## Mycobacterium tuberculosis Rv0571c, Putative phosphoribosyl transferase Rv0571c [P9WHK1]

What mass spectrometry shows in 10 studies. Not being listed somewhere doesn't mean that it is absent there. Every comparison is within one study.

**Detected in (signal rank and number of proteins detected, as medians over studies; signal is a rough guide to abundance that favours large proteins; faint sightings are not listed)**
- cultured cells — rank 1100 of 2100 (10 studies, middle half 740 to 1300)

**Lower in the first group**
- corramycin (0.125x MIC, 5 d) vs DMSO [Mycobacterium tuberculosis H37Ra cells grown in 7H9 medium with OADC]: 2-fold (n=4)
- acid stress pH 4.5 vs pH 6.5 [cell lysate of Mycobacterium tuberculosis clinical isolate S169 cultures]: 2.7-fold (n=3)